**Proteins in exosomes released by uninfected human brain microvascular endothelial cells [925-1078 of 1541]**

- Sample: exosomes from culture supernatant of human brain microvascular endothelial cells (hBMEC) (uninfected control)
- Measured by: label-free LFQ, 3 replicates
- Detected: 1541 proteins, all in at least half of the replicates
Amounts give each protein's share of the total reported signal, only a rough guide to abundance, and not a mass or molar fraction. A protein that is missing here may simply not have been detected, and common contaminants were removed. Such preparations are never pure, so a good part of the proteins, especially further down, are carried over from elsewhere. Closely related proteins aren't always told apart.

925. SMARCD2 SWI/SNF-related matrix-associated actin-dependent regulator of chromatin subfamily D member 2 [Q92925]; 53 ppm, seen in 2 of 3, known location: nucleus
926. RBM39 RNA-binding protein 39 [Q14498]; 52 ppm, known location: nucleus
927. SRRT Serrate RNA effector molecule homolog [Q9BXP5]; 52 ppm, seen in 2 of 3, known location: nucleus and nucleoplasm
928. SYPL1 Synaptophysin-like protein 1 [Q16563]; 52 ppm, known location: cytoplasmic vesicle membrane and melanosome
929. YES1 Tyrosine-protein kinase Yes [P07947]; 52 ppm, known location: cell membrane and cytoplasm
930. PLD3 5'-3' exonuclease PLD3 [Q8IV08]; 51 ppm, known location: endoplasmic reticulum and lysosome
931. OTUB1 Ubiquitin thioesterase OTUB1 [Q96FW1]; 51 ppm, known location: cytoplasm
932. GNPDA1 Glucosamine-6-phosphate deaminase 1 [P46926]; 51 ppm, seen in 2 of 3, known location: cytoplasm
933. PSMD4 26S proteasome non-ATPase regulatory subunit 4 [P55036]; 51 ppm
934. GAR1 H/ACA ribonucleoprotein complex subunit 1 [Q9NY12]; 51 ppm, known location: nucleus and nucleolus
935. PPP1R7 Protein phosphatase 1 regulatory subunit 7 [Q15435]; 51 ppm, seen in 2 of 3, known location: nucleus
936. PFDN5 Prefoldin subunit 5 [Q99471]; 51 ppm, seen in 2 of 3, known location: nucleus and cytoplasm
937. HPCAL1 Hippocalcin-like protein 1 [P37235]; 50 ppm, known location: membrane
938. TRIOBP TRIO and F-actin-binding protein [Q9H2D6]; 50 ppm, known location: nucleus and cytoplasm
939. SNU13 NHP2-like protein 1 [P55769]; 50 ppm, known location: nucleus and nucleolus
940. PRDX4 Peroxiredoxin-4 [Q13162]; 50 ppm, known location: cytoplasm and endoplasmic reticulum
941. EVA1B Protein eva-1 homolog B [Q9NVM1]; 50 ppm, known location: membrane
942. CNN2 Calponin-2 [Q99439]; 50 ppm
943. PAFAH1B3 Platelet-activating factor acetylhydrolase IB subunit alpha1 [Q15102]; 49 ppm, known location: cytoplasm
944. WSCD1 Sialate:O-sulfotransferase 1 [Q658N2]; 49 ppm, known location: Golgi
945. TES Testin [Q9UGI8]; 49 ppm, seen in 2 of 3, known location: cytoplasm and cell junction
946. GMPS GMP synthase [glutamine-hydrolyzing] [P49915]; 49 ppm, seen in 2 of 3, known location: cytoplasm and cytosol
947. MAPRE1 Microtubule-associated protein RP/EB family member 1 [Q15691]; 49 ppm, known location: cytoplasm and cytoskeleton
948. FDPS Farnesyl pyrophosphate synthase [P14324]; 49 ppm, known location: cytoplasm
949. F11R Junctional adhesion molecule A [Q9Y624]; 49 ppm, seen in 2 of 3, known location: cell junction and tight junction
950. SLC16A2 Monocarboxylate transporter 8 [P36021]; 49 ppm, seen in 2 of 3, known location: cell membrane and apical cell membrane
951. ARPC5 Actin-related protein 2/3 complex subunit 5 [O15511]; 49 ppm, seen in 2 of 3, known location: cytoplasm and cytoskeleton
952. MOB1A/MOB1B MOB kinase activator 1A [Q9H8S9]; 48 ppm, seen in 2 of 3
953. SUMO2/SUMO4/SUMO3 Small ubiquitin-related modifier 2 [P61956]; 48 ppm, known location: nucleus and pml body
954. FABP5 Fatty acid-binding protein 5 [Q01469]; 48 ppm, known location: cytoplasm and nucleus
955. PFN2 Profilin-2 [P35080]; 48 ppm, known location: cytoplasm and cytoskeleton
956. TSPAN5 Tetraspanin-5 [P62079]; 48 ppm, seen in 2 of 3, known location: cell membrane
957. TFG Protein TFG [Q92734]; 48 ppm, known location: endoplasmic reticulum
958. EIF2S2 Eukaryotic translation initiation factor 2 subunit 2 [P20042]; 47 ppm, known location: cytoplasm and cytosol
959. CHMP2B Charged multivesicular body protein 2b [Q9UQN3]; 47 ppm, seen in 2 of 3, known location: cytoplasm and cytosol
960. IPO11 Importin-11 [Q9UI26]; 47 ppm, known location: cytoplasm and nucleus
961. ABCC4 ATP-binding cassette sub-family C member 4 [O15439]; 47 ppm, known location: basolateral cell membrane and apical cell membrane
962. APLP2 Amyloid beta precursor like protein 2 [Q06481]; 47 ppm, seen in 2 of 3, known location: cell membrane and nucleus
963. P4HB Protein disulfide-isomerase [P07237]; 47 ppm, known location: endoplasmic reticulum and melanosome
964. TRIP13 Pachytene checkpoint protein 2 homolog [Q15645]; 47 ppm
965. LMNB2 Lamin-B2 [Q03252]; 46 ppm, seen in 2 of 3, known location: nucleus
966. PEBP1 Phosphatidylethanolamine-binding protein 1 [P30086]; 46 ppm, known location: cytoplasm
967. AIDA Axin interactor, dorsalization-associated protein [Q96BJ3]; 46 ppm, seen in 2 of 3
968. LIN7C Protein lin-7 homolog C [Q9NUP9]; 46 ppm, seen in 2 of 3, known location: cell membrane and basolateral cell membrane
969. SNX27 Sorting nexin-27 [Q96L92]; 46 ppm, seen in 2 of 3, known location: early endosome membrane and cytoplasm
970. SNRPF Small nuclear ribonucleoprotein F [P62306]; 46 ppm, known location: cytoplasm and cytosol
971. COPS5 COP9 signalosome complex subunit 5 [Q92905]; 46 ppm, known location: cytoplasm and cytosol
972. DKFZp686M0430 Uncharacterized protein DKFZp686M0430 [Q5CZB5]; 46 ppm
973. WDR77 Methylosome protein WDR77 [Q9BQA1]; 46 ppm, known location: nucleus and cytoplasm
974. SNRNP40 U5 small nuclear ribonucleoprotein 40 kDa protein [Q96DI7]; 45 ppm, known location: nucleus
975. PLXNA1 Plexin-A1 [Q9UIW2]; 45 ppm, known location: cell membrane
976. TPR Nucleoprotein TPR [P12270]; 45 ppm, known location: nucleus and nuclear pore complex
977. RAB8A Ras-related protein Rab-8A [P61006]; 45 ppm, seen in 2 of 3, known location: cell membrane and Golgi
978. PPP2R2A Serine/threonine-protein phosphatase 2A 55 kDa regulatory subunit B alpha isoform [P63151]; 45 ppm
979. HINT1 Adenosine 5'-monophosphoramidase HINT1 [P49773]; 45 ppm, seen in 2 of 3, known location: cytoplasm and nucleus
980. SEMA3F Semaphorin-3F [Q13275]; 45 ppm, known location: secreted
981. SLC35F2 Solute carrier family 35 member F2 [Q8IXU6]; 45 ppm, seen in 2 of 3, known location: membrane
982. WDR11 WD repeat-containing protein 11 [Q9BZH6]; 45 ppm, known location: cytoplasm and cytoskeleton
983. PLD2 Phospholipase D2 [O14939]; 45 ppm, known location: cell membrane
984. ESYT1 Extended synaptotagmin-1 [Q9BSJ8]; 45 ppm, seen in 2 of 3, known location: endoplasmic reticulum and cell membrane
985. PELP1 Proline-, glutamic acid- and leucine-rich protein 1 [Q8IZL8]; 45 ppm, known location: nucleus and nucleolus
986. LNPEP Leucyl-cystinyl aminopeptidase [Q9UIQ6]; 45 ppm, known location: cell membrane and secreted
987. MARK2 Serine/threonine-protein kinase MARK2 [Q7KZI7]; 45 ppm, seen in 2 of 3, known location: cell membrane and cytoplasm
988. DDX46 Probable ATP-dependent RNA helicase DDX46 [Q7L014]; 44 ppm, known location: nucleus and cajal body
989. PTGFRN Prostaglandin F2 receptor negative regulator [Q9P2B2]; 44 ppm, known location: endoplasmic reticulum and Golgi
990. SMARCA5 SWI/SNF-related matrix-associated actin-dependent regulator of chromatin subfamily A member 5 [O60264]; 44 ppm, seen in 2 of 3, known location: nucleus and chromosome
991. PSMB8 Proteasome subunit beta type-8 [P28062]; 44 ppm, known location: cytoplasm and nucleus
992. TRMT6 tRNA (adenine(58)-N(1))-methyltransferase non-catalytic subunit TRM6 [Q9UJA5]; 44 ppm, seen in 2 of 3, known location: nucleus
993. CDC42BPB/CDC42BPA Serine/threonine-protein kinase MRCK beta [Q9Y5S2]; 44 ppm, seen in 2 of 3, known location: cytoplasm and cell membrane
994. GSTO1 Glutathione S-transferase omega-1 [P78417]; 44 ppm, seen in 2 of 3, known location: cytoplasm and cytosol
995. SLC5A6 Sodium-dependent multivitamin transporter [Q9Y289]; 44 ppm, known location: cell membrane and apical cell membrane
996. NAT10 RNA cytidine acetyltransferase [Q9H0A0]; 44 ppm, known location: nucleus and nucleolus
997. ROCK2 Rho-associated protein kinase 2 [O75116]; 43 ppm, known location: cytoplasm and cell membrane
998. P3H1 Prolyl 3-hydroxylase 1 [Q32P28]; 43 ppm, known location: endoplasmic reticulum and secreted
999. CLDND1 Claudin domain-containing protein 1 [D6RC11]; 43 ppm
1000. UAP1 UDP-N-acetylhexosamine pyrophosphorylase [Q16222]; 43 ppm, seen in 2 of 3, known location: cytoplasm and cytosol
1001. EPHB4 Ephrin type-B receptor 4 [P54760]; 43 ppm, known location: cell membrane
1002. SF3B6 Splicing factor 3B subunit 6 [Q9Y3B4]; 43 ppm, known location: nucleus
1003. TUBB2B/TUBB2A Tubulin beta-2B chain [Q9BVA1]; 43 ppm, seen in 2 of 3, known location: cytoplasm and cytoskeleton
1004. AP1B1 AP-1 complex subunit beta-1 [Q10567]; 43 ppm, known location: Golgi and cytoplasmic vesicle
1005. ABCF1 ATP-binding cassette sub-family F member 1 [Q8NE71]; 43 ppm, seen in 2 of 3, known location: cytoplasm and nucleus
1006. AXL Tyrosine-protein kinase receptor UFO [P30530]; 43 ppm, seen in 2 of 3, known location: cell membrane
1007. RNPEP Aminopeptidase B [Q9H4A4]; 42 ppm, known location: secreted
1008. SOD1 Superoxide dismutase [Cu-Zn] [P00441]; 42 ppm, known location: cytoplasm and nucleus
1009. CACYBP Calcyclin-binding protein [Q9HB71]; 42 ppm, known location: nucleus and cytoplasm
1010. STAM Signal transducing adapter molecule 1 [Q92783]; 42 ppm, known location: cytoplasm and early endosome membrane
1011. DNAJC7 DnaJ homolog subfamily C member 7 [Q99615]; 42 ppm, seen in 2 of 3, known location: cytoplasm and nucleus
1012. RAE1 mRNA export factor RAE1 [P78406]; 42 ppm, known location: cytoplasm and nucleus
1013. SHCBP1 SHC SH2 domain-binding protein 1 [Q8NEM2]; 42 ppm, seen in 2 of 3, known location: midbody and cytoplasm
1014. PRPS1/PRPS1L1 Ribose-phosphate pyrophosphokinase 1 [P60891]; 42 ppm
1015. POLR2E DNA-directed RNA polymerases I, II, and III subunit RPABC1 [P19388]; 42 ppm, seen in 2 of 3, known location: nucleus and nucleolus
1016. POLR2B DNA-directed RNA polymerase II subunit RPB2 [P30876]; 41 ppm, known location: nucleus
1017. IGF2BP1 Insulin-like growth factor 2 mRNA-binding protein 1 [Q9NZI8]; 41 ppm, seen in 2 of 3, known location: nucleus and cytoplasm
1018. SLIT2 Slit homolog 2 protein [O94813]; 41 ppm, seen in 2 of 3, known location: secreted
1019. ANAPC7 Anaphase-promoting complex subunit 7 [Q9UJX3]; 41 ppm, known location: cytoplasm and cytoskeleton
1020. NAA10 N-alpha-acetyltransferase 10 [P41227]; 41 ppm, seen in 2 of 3, known location: cytoplasm and nucleus
1021. OCLN Occludin [Q16625]; 41 ppm, known location: cell membrane and cell junction
1022. SLC39A10 Zinc transporter ZIP10 [Q9ULF5]; 41 ppm, seen in 2 of 3, known location: cell membrane and apical cell membrane
1023. CAPN7 Calpain-7 [Q9Y6W3]; 41 ppm, seen in 2 of 3, known location: nucleus
1024. RCC1 Regulator of chromosome condensation [P18754]; 40 ppm, seen in 2 of 3, known location: nucleus and chromosome
1025. SEC24C Protein transport protein Sec24C [P53992]; 40 ppm, seen in 2 of 3, known location: cytoplasmic vesicle and copii-coated vesicle membrane
1026. FEN1 Flap endonuclease 1 [P39748]; 40 ppm, known location: nucleus and nucleolus
1027. RGS19 Regulator of G-protein signaling 19 [P49795]; 40 ppm, known location: membrane
1028. STAT1 Signal transducer and activator of transcription 1-alpha/beta [P42224]; 40 ppm, seen in 2 of 3, known location: cytoplasm and nucleus
1029. COPZ1 Coatomer subunit zeta-1 [P61923]; 40 ppm, known location: cytoplasm and Golgi
1030. UBE2N/UBE2NL Ubiquitin-conjugating enzyme E2 N [P61088]; 40 ppm, known location: nucleus and cytoplasm
1031. PALS2 Protein PALS2 [Q9NZW5]; 40 ppm, known location: membrane
1032. IL1RAP Interleukin-1 receptor accessory protein [Q9NPH3]; 40 ppm, seen in 2 of 3, known location: cell membrane and secreted
1033. TARDBP TAR DNA-binding protein 43 [Q13148]; 40 ppm, known location: nucleus and cytoplasm
1034. RAB2A Ras-related protein Rab-2A [P61019]; 40 ppm, known location: endoplasmic reticulum and melanosome
1035. REEP5 Receptor expression-enhancing protein 5 [Q00765]; 40 ppm, seen in 2 of 3, known location: endoplasmic reticulum and sarcoplasmic reticulum membrane
1036. RAB23 Ras-related protein Rab-23 [Q9ULC3]; 39 ppm, known location: cell membrane and cytoplasm
1037. ATP6V1B2 V-type proton ATPase subunit B, brain isoform [P21281]; 39 ppm, seen in 2 of 3, known location: apical cell membrane and melanosome
1038. AP2S1 AP-2 complex subunit sigma [P53680]; 39 ppm, known location: cell membrane and membrane
1039. TBCB Tubulin-folding cofactor B [Q99426]; 39 ppm, known location: cytoplasm and cytoskeleton
1040. NF2 Merlin [P35240]; 39 ppm, known location: cell projection and filopodium membrane
1041. SCAMP1 Secretory carrier-associated membrane protein 1 [O15126]; 38 ppm, known location: Golgi and recycling endosome membrane
1042. CLUH Clustered mitochondria protein homolog [O75153]; 38 ppm, known location: cytoplasm and cytoplasmic granule
1043. DEK Protein DEK [P35659]; 38 ppm, known location: nucleus
1044. SLC12A2 Solute carrier family 12 member 2 [P55011]; 38 ppm, seen in 2 of 3, known location: basolateral cell membrane
1045. PAFAH1B1 Platelet-activating factor acetylhydrolase IB subunit beta [P43034]; 38 ppm, seen in 2 of 3, known location: cytoplasm and cytoskeleton
1046. VANGL1 Vang-like protein 1 [Q8TAA9]; 38 ppm, seen in 2 of 3, known location: cell membrane
1047. CLDN11 Claudin-11 [O75508]; 38 ppm, seen in 2 of 3, known location: cell junction and tight junction
1048. ATP2B1 Plasma membrane calcium-transporting ATPase 1 [P20020]; 38 ppm, known location: cell membrane and basolateral cell membrane
1049. SORT1 Sortilin [Q99523]; 38 ppm, known location: Golgi and endosome membrane
1050. CUL2 Cullin-2 [Q13617]; 38 ppm, known location: nucleus
1051. LASP1 LIM and SH3 domain protein 1 [Q14847]; 37 ppm, known location: cytoplasm and cell cortex
1052. CUL4A Cullin-4A [Q13619]; 37 ppm
1053. CAB39 Calcium-binding protein 39 [Q9Y376]; 37 ppm, seen in 2 of 3, known location: cytoplasm
1054. EIF5B Eukaryotic translation initiation factor 5B [O60841]; 37 ppm, seen in 2 of 3, known location: cytoplasm
1055. TRAF2 TNF receptor-associated factor 2 [Q12933]; 37 ppm, seen in 2 of 3, known location: cytoplasm
1056. SSC5D Soluble scavenger receptor cysteine-rich domain-containing protein SSC5D [A1L4H1]; 37 ppm, seen in 2 of 3, known location: secreted and cytoplasm
1057. COPS6 COP9 signalosome complex subunit 6 [Q7L5N1]; 37 ppm, seen in 2 of 3, known location: nucleus and cytoplasm
1058. ANLN Anillin [Q9NQW6]; 37 ppm, seen in 2 of 3, known location: nucleus and cytoplasm
1059. CSNK1G1 Casein kinase I isoform gamma-1 [Q9HCP0]; 37 ppm, seen in 2 of 3, known location: cytoplasm
1060. ZYX Zyxin [Q15942]; 36 ppm, seen in 2 of 3, known location: cytoplasm and cytoskeleton
1061. PLEKHB2 Pleckstrin homology domain-containing family B member 2 [Q96CS7]; 36 ppm, seen in 2 of 3, known location: recycling endosome membrane
1062. PLCB3 1-phosphatidylinositol 4,5-bisphosphate phosphodiesterase beta-3 [Q01970]; 36 ppm, seen in 2 of 3, known location: cytoplasm and membrane
1063. DKFZp686C21137 ATP-dependent RNA helicase DDX19A [Q68DY7]; 36 ppm
1064. EXOC4 Exocyst complex component 4 [Q96A65]; 36 ppm, seen in 2 of 3, known location: midbody and midbody ring
1065. ARHGEF1 Rho guanine nucleotide exchange factor 1 [Q92888]; 36 ppm, known location: cytoplasm and membrane
1066. U2AF1/U2AF1L4 Splicing factor U2AF 35 kDa subunit [Q01081]; 36 ppm, known location: nucleus
1067. ATP6V0A1 V-type proton ATPase 116 kDa subunit a 1 [Q93050]; 36 ppm, known location: cytoplasmic vesicle and clathrin-coated vesicle membrane
1068. SNRPD1 Small nuclear ribonucleoprotein Sm D1 [P62314]; 36 ppm, known location: cytoplasm and cytosol
1069. PRKCI Protein kinase C iota type [P41743]; 36 ppm, seen in 2 of 3, known location: cytoplasm and membrane
1070. USP7 Ubiquitin carboxyl-terminal hydrolase 7 [Q93009]; 36 ppm, known location: nucleus and cytoplasm
1071. SNRPA U1 small nuclear ribonucleoprotein A [P09012]; 36 ppm, known location: nucleus
1072. LAPTM4B Lysosomal-associated transmembrane protein 4B [Q86VI4]; 36 ppm, seen in 2 of 3, known location: endomembrane system and late endosome membrane
1073. IGSF3 Immunoglobulin superfamily member 3 [O75054]; 36 ppm, known location: membrane
1074. SURF4 Surfeit locus protein 4 [O15260]; 35 ppm, known location: endoplasmic reticulum and Golgi
1075. RELA Transcription factor p65 [Q04206]; 35 ppm, known location: nucleus and cytoplasm
1076. HSD17B10 3-hydroxyacyl-CoA dehydrogenase type-2 [Q99714]; 35 ppm, known location: mitochondrion
1077. SLC5A3 Sodium/myo-inositol cotransporter [P53794]; 35 ppm, seen in 2 of 3, known location: apical cell membrane and basolateral cell membrane
1078. SRSF1 Serine/arginine-rich splicing factor 1 [Q07955]; 35 ppm, seen in 2 of 3, known location: cytoplasm and nucleus